## Flavobacterium johnsoniae Fjoh_1476 (Carboxypeptidase-like regulatory domain-containing protein)

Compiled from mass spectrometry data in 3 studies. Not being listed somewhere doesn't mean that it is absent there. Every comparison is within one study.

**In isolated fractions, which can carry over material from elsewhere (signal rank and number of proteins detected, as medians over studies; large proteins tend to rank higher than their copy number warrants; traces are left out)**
- cultured cells, membranes [rank 310 of 1800 (1 study)]
- cultured cells, outer membrane [rank 310 of 1800 (1 study)]

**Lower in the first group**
- membranes of Flavobacterium johnsoniae UW101 bamA depletion strain grown in CYE medium | BamA depletion (aTC removed 6 h) vs BamA induced (with aTC) | 2.1x (n=3)